Acireductone dioxygenase (ADI1) in Homo sapiens (entries 1 to 262 of 788)

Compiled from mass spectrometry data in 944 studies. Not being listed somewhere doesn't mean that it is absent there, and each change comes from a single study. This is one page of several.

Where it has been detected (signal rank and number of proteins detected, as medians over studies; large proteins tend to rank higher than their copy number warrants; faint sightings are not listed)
* hESC-derived organoids  no. 470 of 7200 (1 study)
* HCT-15 cells  no. 540 of 5900 (2 studies, 430 to 650)
* prostate cancer organoids  no. 620 of 7100 (1 study)
* epithelial cells  no. 410 of 2900 (1 study)
* cultured adipocytes  no. 660 of 6000 (1 study)
* HMEC-1 cells  no. 510 of 3300 (1 study)
* aortic smooth muscle cells  no. 650 of 5300 (1 study)
* BeWo b30 cells  no. 580 of 4000 (1 study)
* QBI-293 cells  no. 780 of 7000 (1 study)
* telencephalic organoids  no. 740 of 5900 (1 study)
* colon cancer cells  no. 800 of 6100 (1 study)
* neuroblastoma cells  no. 650 of 3800 (1 study)
* lentoid bodies  no. 1000 of 8700 (1 study)
* Merkel cell carcinoma xenograft tumor (Homo sapiens with Mus musculus)  no. 1200 of 11000 (1 study)
* colorectal cancer organoids  no. 920 of 6200 (3 studies, 810 to 2200)
* KMS-34 cells  no. 810 of 4700 (1 study)
* MIA PaCa-2 cells  no. 880 of 5200 (11 studies, middle half 710 to 1100)
* HepAD38 cells  no. 850 of 4400 (1 study)
* lymphoma cell lines  no. 1300 of 9100 (1 study)
* intestinal organoid monolayers (Homo sapiens with microbial community)  no. 1000 of 6300 (1 study)
* HEK293A cells  no. 880 of 4400 (1 study)
* pancreatic cancer cells  no. 1100 of 7000 (2 studies, 560 to 1700)
* BJ-5ta cells  no. 1100 of 6400 (1 study)
* MFM223 and MDA-MB-231 cells  no. 1100 of 6900 (1 study)
* RS4;11 cells  no. 1000 of 5800 (1 study)
* primary hepatocytes  no. 970 of 4900 (3 studies, 730 to 1900)
* LP-1 cells  no. 1300 of 8100 (1 study)
* hepatocyte spheroids  no. 790 of 3200 (3 studies, 670 to 790)
* liver  no. 980 of 4800 (17 studies, middle half 840 to 1400)
* AMO-1 cells  no. 1000 of 5300 (1 study)
* naive pluripotent stem cells  no. 930 of 4300 (1 study)
* DU145 cells  no. 1100 of 6200 (2 studies, 1000 to 1200)
* BT40 cells  no. 1000 of 4600 (1 study)
* DAOY cells  no. 1200 of 5900 (2 studies, 940 to 1400)
* OPM-2 cells  no. 1400 of 8100 (1 study)
* MCF-7 cells  no. 1000 of 4600 (31 studies, middle half 800 to 1500)
* U937 cells  no. 1100 of 5400 (6 studies, 510 to 2300)
* stratum corneum  no. 920 of 3500 (1 study)
* SW48 cells  no. 900 of 3400 (1 study)
* HMy2.C1R cells  no. 1400 of 7700 (1 study)
* SK-N-BE(2) cells  no. 1300 of 6600 (2 studies, 1200 to 1300)
* A2780 cells  no. 1400 of 7300 (3 studies, 1200 to 1600)
* stem cell-derived islets  no. 1100 of 4700 (1 study)
* LS174T cells  no. 1100 of 4700 (2 studies, 1000 to 1200)
* hepatocytes  no. 970 of 3500 (7 studies, 570 to 1900)
* Hs68 cells  no. 560 of 1200 (1 study)
* OV81.2 cells  no. 1400 of 7200 (1 study)
* OE33 cells  no. 1200 of 5500 (1 study)
* liver spheroids  no. 1000 of 3700 (2 studies, 940 to 1100)
* HCC1937 cells  no. 1100 of 4100 (1 study)
* VCaP cells  no. 1300 of 6300 (2 studies)
* LS180 cells  no. 1700 of 11000 (1 study)
* Ewing sarcoma cells  no. 1400 of 7300 (1 study)
* prostate cancer cells  no. 1300 of 5800 (2 studies, 1200 to 1400)
* Jurkat cells  no. 1300 of 6200 (17 studies, middle half 1100 to 1600)
* lens  no. 530 of 980 (1 study)
* HT-29 cells  no. 1500 of 7500 (5 studies, 610 to 3300)
* A375 cells  no. 1300 of 6000 (13 studies, middle half 1100 to 1600)
* Huh1 cells  no. 1300 of 5900 (2 studies, 600 to 2100)
* SU-DIPGXIII cells  no. 890 of 2600 (1 study)
* NCI-H2030 cells  no. 1300 of 5600 (2 studies)
* ovarian clear cell carcinoma cells  no. 1400 of 6100 (1 study)
* ML-2 cells  no. 1400 of 5800 (1 study)
* trophectoderm-like cells  no. 1700 of 8600 (1 study)
* A549 cells (Homo sapiens with Simian adenovirus Y25 with Severe acute respiratory syndrome coronavirus 2)  no. 1400 of 6400 (1 study)
* HEK293T cells  no. 1300 of 5400 (42 studies, middle half 940 to 2100)
* TEX cells  no. 1500 of 6800 (1 study)
* SET-2 cells  no. 1400 of 5900 (1 study)
* cholangiocytes  no. 1600 of 7500 (1 study)
* VL-17A cells  no. 1400 of 6100 (1 study)
* MOLM-13 cells  no. 1300 of 4800 (4 studies, 440 to 1900)
* Expi293F cells  no. 1100 of 3400 (1 study)
* SW620 cells  no. 1500 of 6500 (5 studies, 860 to 2000)
* granulosa cells  no. 1400 of 5700 (1 study)
* AsPC-1 cells  no. 1400 of 5300 (2 studies, 600 to 2100)
* microglia  no. 1600 of 7200 (1 study)
* cardiac organoids  no. 1400 of 5200 (2 studies, 690 to 2000)
* HepG2 cells  no. 1500 of 5800 (21 studies, middle half 940 to 2100)
* SW1990 cells  no. 1600 of 7000 (1 study)
* MV4-11 cells  no. 1500 of 6300 (6 studies, 680 to 2500)
* RPMI-8226 cells  no. 1500 of 6200 (2 studies, 1300 to 1700)
* OCI-AML3 cells  no. 1300 of 4300 (3 studies, 850 to 1300)
* OECM-1 cells  no. 1600 of 6700 (1 study)
* MDA-MB-468 cells  no. 1400 of 5600 (5 studies, 1000 to 3400)
* IGROV1 cells  no. 1400 of 5200 (1 study)
* bone marrow mesenchymal progenitor cells  no. 1100 of 3500 (1 study)
* B-ALL cells  no. 820 of 1800 (1 study)
* SIG-M5 cells  no. 1500 of 5800 (1 study)
* glioma stem cells  no. 1800 of 8500 (2 studies, 1500 to 2000)
* A549-ACE2 cells (Homo sapiens with Severe acute respiratory syndrome coronavirus 2)  no. 1500 of 5700 (3 studies, 1200 to 1800)
* soleus muscle  no. 1300 of 4700 (2 studies, 1300 to 1400)
* prostate tumor orthograft (Homo sapiens with Mus musculus)  no. 1000 of 3000 (1 study)
* SKM-1 cells  no. 1500 of 6000 (1 study)
* SK-N-BE(2) cells (Homo sapiens with Human alphaherpesvirus 3)  no. 1400 of 5600 (1 study)
* 22Rv1 cells  no. 1400 of 5100 (8 studies, middle half 1300 to 1500)
* HEK293 cells  no. 1500 of 6200 (42 studies, middle half 1200 to 2000)
* MD55A3 cells  no. 1700 of 7700 (1 study)
* DLD-1 cells  no. 1300 of 4200 (8 studies, middle half 970 to 2100)
* meningioma  no. 790 of 1600 (2 studies, 720 to 860)
* heart  no. 1100 of 3000 (2 studies, 990 to 1200)
* NB4 cells  no. 1400 of 4900 (2 studies, 1200 to 1600)
* ECRF24 cells  no. 1100 of 3300 (1 study)
* GP2d cells  no. 1600 of 6200 (1 study)
* T-REx-293 cells  no. 1700 of 7100 (2 studies, 1600 to 1700)
* 293T cells (Homo sapiens with Severe acute respiratory syndrome coronavirus 2)  no. 1700 of 7600 (1 study)
* AC16 cells  no. 1600 of 6500 (2 studies)
* H460 cells  no. 1600 of 6500 (1 study)
* U1 cells (Homo sapiens with Human immunodeficiency virus 1)  no. 1600 of 6400 (1 study)
* head and neck squamous cell carcinoma tumor  no. 1900 of 9200 (1 study)
* LX-2 cells  no. 1700 of 7300 (2 studies, 1400 to 2000)
* MRC-5 cells (Homo sapiens with Simian adenovirus Y25 with Severe acute respiratory syndrome coronavirus 2)  no. 1500 of 5900 (1 study)
* NCI-H838 cells  no. 1100 of 3100 (1 study)
* OVCAR-8 cells  no. 1600 of 6000 (3 studies, 1100 to 3600)
* endothelial cells  no. 1300 of 4300 (1 study)
* MO3.13 cells  no. 1100 of 3200 (1 study)
* SUIT-2 cells  no. 980 of 2300 (2 studies, 930 to 1000)
* HEK293 Flp-In cells  no. 1900 of 8400 (1 study)
* HepaRG cells  no. 960 of 2200 (3 studies, 330 to 1000)
* olfactory neuroepithelial cells  no. 1100 of 2900 (1 study)
* SK-MEL-2 cells  no. 1700 of 6600 (1 study)
* H1975 cells  no. 1100 of 3000 (1 study)
* MM.1S cells  no. 1600 of 5600 (8 studies, middle half 1500 to 1900)
* Huh7 xenograft tumor (Homo sapiens with Mus musculus)  no. 1400 of 4400 (1 study)
* HEL92.1.7 cells  no. 1600 of 5800 (1 study)
* dermal interstitial fluid  no. 630 of 900 (1 study)
* OCI-AML2 cells  no. 1500 of 5200 (2 studies, 1100 to 1900)
* A549 cells  no. 1700 of 6500 (23 studies, middle half 1300 to 2200)
* mesenchymal stem cells  no. 1500 of 5400 (2 studies, 1400 to 1700)
* NCI-H1975 cells  no. 1600 of 5500 (2 studies, 1200 to 1900)
* LPS141 cells  no. 1700 of 6600 (1 study)
* OCI-AML5 cells  no. 1600 of 5900 (1 study)
* A549 cells (Homo sapiens with Severe acute respiratory syndrome coronavirus 2)  no. 1300 of 4100 (4 studies, 1300 to 1700)
* A549-ACE2 cells  no. 1600 of 5700 (3 studies, 1100 to 1800)
* BT-20 cells  no. 1600 of 6000 (2 studies, 440 to 2900)
* Huh-7 Lunet cells  no. 1100 of 2700 (1 study)
* pancreatic cancer cell lines  no. 1300 of 3500 (1 study)
* MDA-MB-415 cells  no. 1400 of 4000 (1 study)
* EBC-1 cells  no. 1800 of 7100 (1 study)
* hepatic progenitor cells  no. 1300 of 3400 (1 study)
* iPSC-derived cardiomyocytes  no. 1500 of 4900 (4 studies, 1300 to 3800)
* trophoblast stem cells  no. 1600 of 5200 (2 studies, 1200 to 2000)
* Ewing sarcoma xenograft tumors (Homo sapiens with Mus musculus)  no. 1600 of 5600 (1 study)
* WM239A cells  no. 1800 of 7200 (1 study)
* MRC-5 cells  no. 1500 of 4700 (2 studies, 1400 to 1600)
* HFF-1 cells (Homo sapiens with Monkeypox virus)  no. 1200 of 3000 (1 study)
* H1299 cells  no. 1900 of 7300 (3 studies, 1100 to 2800)
* A1847 cells  no. 1500 of 4400 (1 study)
* jejunal enteroids  no. 1800 of 6700 (1 study)
* A549 cells (Homo sapiens with Influenza B virus)  no. 1600 of 5300 (1 study)
* EGI-1 cells  no. 1700 of 5800 (1 study)
* LOUCY cells  no. 1300 of 3600 (1 study)
* Ramos cells  no. 1600 of 5500 (4 studies, 770 to 1900)
* HMC3 cells  no. 2000 of 8100 (2 studies, 1700 to 2300)
* PANC-1 and stellate cell co-culture  no. 1000 of 2200 (1 study)
* KARPAS-45 cells  no. 1300 of 3400 (1 study)
* CaOV3 cells  no. 1600 of 5000 (1 study)
* foreskin fibroblasts  no. 1200 of 3000 (3 studies, 920 to 2600)
* HBEC3-KT cells  no. 1500 of 4600 (1 study)
* bone marrow stromal stem cells  no. 1400 of 3700 (1 study)
* NCI-H292 cells  no. 1700 of 6000 (1 study)
* MM6 cells  no. 1700 of 5900 (1 study)
* SW480 and SW620 cells  no. 1400 of 3700 (1 study)
* BLM cells  no. 2000 of 7700 (1 study)
* skin-derived mast cells  no. 1400 of 4100 (1 study)
* hepatocyte-like cells  no. 1300 of 3300 (1 study)
* SK-MEL-28 cells  no. 2400 of 11000 (1 study)
* teratoma  no. 1300 of 3400 (1 study)
* articular chondrocytes  no. 2000 of 7200 (1 study)
* KM12SM cells  no. 1900 of 6700 (1 study)
* iPSC-derived astrocytes  no. 1900 of 6900 (2 studies, 1300 to 2500)
* RD cells  no. 2000 of 7700 (2 studies, 1900 to 2200)
* EOL-1 cells  no. 1800 of 5900 (1 study)
* PNT1A cells  no. 1700 of 5300 (1 study)
* skin organoid epidermis  no. 2000 of 7100 (1 study)
* A549-ACE2 cells (Homo sapiens with Severe acute respiratory syndrome-related coronavirus)  no. 1800 of 5700 (1 study)
* SQ20B cells  no. 1300 of 3200 (1 study)
* SCC61 cells  no. 1400 of 3300 (1 study)
* NCI-H1568 cells  no. 2000 of 7200 (1 study)
* ACHN cells  no. 1400 of 3400 (1 study)
* pericytes (Homo sapiens with Severe acute respiratory syndrome coronavirus 2)  no. 1900 of 6500 (1 study)
* A375R cells  no. 1800 of 5600 (1 study)
* coronary artery endothelial cells  no. 1600 of 4700 (3 studies, 1300 to 1900)
* iPSC-derived retinal pigment epithelium  no. 2100 of 7600 (1 study)
* HFFF2 cells  no. 1900 of 6700 (1 study)
* U251 cells  no. 1800 of 5400 (3 studies, 1800 to 2400)
* SGBS preadipocytes  no. 1200 of 2600 (1 study)
* HFFF-TERT fibroblasts  no. 2000 of 6900 (2 studies, 1800 to 2200)
* AGS cells  no. 1700 of 5300 (3 studies, 1300 to 2600)
* 293T cells  no. 1800 of 5400 (2 studies, 1700 to 1900)
* liver metastasis  no. 2000 of 7000 (1 study)
* A549 cells (Homo sapiens with Influenza A virus)  no. 2000 of 7100 (4 studies, 1400 to 3800)
* SUM159PT cells  no. 1800 of 5600 (5 studies, 370 to 2900)
* SK-N-SH cells (Homo sapiens with Severe acute respiratory syndrome coronavirus 2)  no. 1600 of 4600 (1 study)
* bronchial epithelial cells (Homo sapiens with Severe acute respiratory syndrome coronavirus 2)  no. 1800 of 5400 (1 study)
* type 1 skeletal muscle fibers  no. 1100 of 1900 (1 study)
* HCA2 fibroblasts  no. 1100 of 2000 (1 study)
* pancreatic ductal adenocarcinoma xenograft (Homo sapiens with Mus musculus)  no. 1300 of 2800 (1 study)
* EA.hy926 cells  no. 2200 of 7900 (2 studies, 1300 to 3000)
* neural progenitor cells  no. 2100 of 7300 (3 studies, 1800 to 3200)
* fibroblasts (Homo sapiens with human cytomegalovirus)  no. 2000 of 6600 (1 study)
* pericytes (Homo sapiens with Human immunodeficiency virus 1 with Severe acute respiratory syndrome coronavirus 2)  no. 2000 of 6500 (1 study)
* Flp-In 293 cells  no. 2200 of 7700 (1 study)
* PEER cells  no. 1400 of 3400 (1 study)
* brain endothelial cells  no. 2300 of 8500 (1 study)
* infrarenal aorta  no. 1200 of 2300 (1 study)
* LNCaP cells  no. 2000 of 6300 (5 studies, 1300 to 2500)
* HFFF-TERT fibroblasts (Homo sapiens with Vaccinia virus)  no. 2100 of 6900 (2 studies, 1800 to 2300)
* SW480 cells  no. 2000 of 6700 (8 studies, middle half 1400 to 2200)
* T cells  no. 1300 of 3000 (3 studies, 1100 to 2700)
* sperm  no. 1800 of 5000 (3 studies, 990 to 3500)
* induced pluripotent stem cells  no. 2200 of 7700 (13 studies, middle half 2000 to 3000)
* epidermis of skin equivalent  no. 1500 of 3700 (1 study)
* melanoma tumor  no. 1300 of 2700 (1 study)
* esophagus  no. 1900 of 6000 (1 study)
* N/TERT keratinocytes  no. 1700 of 4700 (1 study)
* gingival fibroblasts (Homo sapiens with Human alphaherpesvirus 1)  no. 1800 of 5200 (1 study)
* OCI-Ly1 cells  no. 2200 of 7900 (1 study)
* PSN1 cells  no. 2400 of 8900 (1 study)
* patient-derived glioblastoma cells  no. 1600 of 4100 (1 study)
* bronchial epithelial cells (Homo sapiens with Severe acute respiratory syndrome-related coronavirus)  no. 1900 of 5400 (1 study)
* 451Lu cells  no. 1600 of 4000 (1 study)
* HPAF-II cells  no. 1300 of 2700 (3 studies, 550 to 2100)
* KGN cells  no. 1600 of 4100 (3 studies, 1000 to 2100)
* Caki-2 cells  no. 1500 of 3300 (1 study)
* cardiac endothelial cells  no. 2300 of 8400 (1 study)
* MDA-MB-436 cells  no. 1000 of 1600 (1 study)
* Kasumi-1 cells  no. 1700 of 4500 (3 studies, 1600 to 1900)
* Ishikawa cells  no. 1900 of 5400 (2 studies, 620 to 3100)
* stem cell-derived cerebral organoids  no. 1900 of 5600 (1 study)
* K562 cells  no. 2000 of 6000 (22 studies, middle half 1600 to 2500)
* adipocytes  no. 1600 of 3700 (2 studies, 1400 to 1700)
* myocardium  no. 2000 of 6000 (1 study)
* NALM-6 cells  no. 2300 of 8100 (1 study)
* HFF-1 cells  no. 1800 of 4700 (4 studies, 1300 to 2400)
* anterior lens capsule  no. 1900 of 5500 (1 study)
* liver endothelial cells  no. 2400 of 8400 (1 study)
* HT-1080 cells  no. 1800 of 5000 (5 studies, 920 to 3700)
* activated CD4+ T cells  no. 1500 of 3400 (1 study)
* right atrium  no. 1900 of 5200 (2 studies, 1800 to 2000)
* prostate tumor xenograft  no. 1000 of 1500 (1 study)
* OVSAHO cells  no. 1800 of 5000 (1 study)
* A-498 cells  no. 1900 of 5300 (2 studies)
* skin fibroblasts  no. 1700 of 4500 (6 studies, 560 to 2500)
* Hep3B2.1-7 cells  no. 2100 of 6600 (1 study)
* double-positive cells  no. 2000 of 5800 (1 study)
* tear fluid  no. 1400 of 3100 (4 studies, 820 to 1700)
* aortic endothelial cells  no. 2100 of 6100 (2 studies, 2000 to 2100)
* P12-ICHIKAWA cells  no. 1500 of 3300 (1 study)
* PL-21 cells  no. 2000 of 5700 (1 study)
* HEK293T cells (Homo sapiens with Severe acute respiratory syndrome coronavirus 2)  no. 1900 of 5200 (1 study)
* fibroblasts (Homo sapiens with Murine respirovirus)  no. 2300 of 7300 (1 study)
* dermal fibroblasts  no. 1900 of 5300 (8 studies, middle half 1600 to 2900)
* HEL cells  no. 2000 of 5500 (1 study)
* cervical squamous cell carcinoma cells  no. 2100 of 6300 (1 study)
* Patu-T cells  no. 1400 of 2800 (1 study)
* RERF-LC-KJ cells  no. 1500 of 3300 (1 study)
* enteroids  no. 2100 of 6300 (1 study)
* PC-3 cells  no. 2100 of 6400 (9 studies, middle half 1600 to 2300)
* Mono-Mac-6 cells  no. 2100 of 6000 (1 study)
* SK-BR-3 cells  no. 2000 of 5600 (3 studies, 1800 to 3000)
* Huh7 cells  no. 2300 of 7400 (9 studies, middle half 1100 to 3000)
* coronary artery smooth muscle cells  no. 1600 of 3600 (2 studies, 1400 to 1800)